== TOG domain-containing protein (LOC100779608), Glycine max [I1M860] ==

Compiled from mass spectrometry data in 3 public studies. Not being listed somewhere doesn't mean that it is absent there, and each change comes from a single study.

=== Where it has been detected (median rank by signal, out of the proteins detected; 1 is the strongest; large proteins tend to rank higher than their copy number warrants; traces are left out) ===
  radicle | rank 2000 of 3100 (1 study)
  root | rank 2800 of 5500 (1 study)
  leaf | rank 3800 of 7200 (1 study)

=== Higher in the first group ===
  flooding (2 days) vs non-flooded, in wild type, in roots including hypocotyl of 4-day-old soybean seedlings, cultivar Enrei: 1.5-fold (n=3)